ZMO1475 TonB-dependent receptor plug, Zymomonas mobilis

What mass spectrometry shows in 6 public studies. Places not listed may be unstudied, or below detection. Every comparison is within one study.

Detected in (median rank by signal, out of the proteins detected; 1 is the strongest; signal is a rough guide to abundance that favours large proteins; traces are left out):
- cultured cells; #540 of 1600 (5 studies, 220 to 1100)

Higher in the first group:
- Zymomonas mobilis ZM4 cultures in minimal glucose medium | oxygen exposure for 120 min vs anaerobic time zero | 1.7-fold (n=3)
- cell pellets of Zymomonas mobilis ZM4 expressing Caulobacter crescentus glycosyl hydrolase GH3 | cellobiose-adapted growth vs glucose growth | 1.7-fold (n=3)
- extracellular fraction (culture supernatant) of Zymomonas mobilis ZM4 expressing Caulobacter crescentus glycosyl hydrolase GH3 | cellobiose-adapted growth vs glucose growth | 1.7-fold (n=3)
- Zymomonas mobilis ZM4 cells grown in rich medium with glucose | aerobic vs anaerobic growth, rich medium, growth phase | 2.1-fold (n=3)
- Zymomonas mobilis ZM4 cells grown in rich medium with glucose | aerobic vs anaerobic growth, rich medium, stationary phase | 2.6-fold (n=3)
- Zymomonas mobilis ZM4 cells grown in minimal medium with glucose vs Zymomonas mobilis ZM4 cells grown in rich medium with glucose | minimal vs rich medium, anaerobic, growth phase | 6-fold (n=3)
- Zymomonas mobilis ZM4 cells grown in minimal medium with glucose vs Zymomonas mobilis ZM4 cells grown in rich medium with glucose | minimal vs rich medium, anaerobic, stationary phase | 6.9-fold (n=3)

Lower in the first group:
- xylose-utilizing Zymomonas mobilis 2032 cells fermenting synthetic hydrolysate | lignocellulose-derived inhibitors vs none, mid-glucose phase | 2.1-fold (n=3)
- xylose-utilizing Zymomonas mobilis 2032 cells fermenting synthetic hydrolysate | lignocellulose-derived inhibitors vs none, late-glucose phase | 4.2-fold (n=3)
- xylose-utilizing Zymomonas mobilis 2032 cells fermenting synthetic hydrolysate | lignocellulose-derived inhibitors vs none, late-xylose phase | 2.6-fold (n=3)
- Zymomonas mobilis ZM4 cultures grown anaerobically | 25% hydrolysate vs minimal medium | 2.2-fold (n=3)
- Zymomonas mobilis ZM4 cultures grown anaerobically | 50% hydrolysate vs minimal medium | 3.9-fold (n=3)
- Zymomonas mobilis ZM4 cultures grown anaerobically | 100% hydrolysate vs minimal medium | 15-fold (n=3)
- Zymomonas mobilis ZM4 cultures grown anaerobically | 0.3 M ethanol vs untreated minimal medium | 2.7-fold (n=3); this study has 3 more such comparisons